Title: 5567290, Uncharacterized protein in Aedes aegypti [Q178C4]

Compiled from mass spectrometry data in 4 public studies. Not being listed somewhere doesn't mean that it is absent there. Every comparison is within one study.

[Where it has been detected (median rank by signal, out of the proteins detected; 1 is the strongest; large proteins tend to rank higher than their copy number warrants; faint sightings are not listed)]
Aag-2 cells | rank 150 of 1400 (1 study)
Aag-2 cells (Aedes aegypti with Chikungunya virus) | rank 210 of 1300 (1 study)
testis (Aedes aegypti with Wolbachia pipientis) | rank 460 of 2400 (1 study)
midgut | rank 520 of 2900 (1 study)
larva | rank 470 of 860 (1 study)

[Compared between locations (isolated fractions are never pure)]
early embryo vs testis, in Aedes aegypti: 5.6× lower (n=3)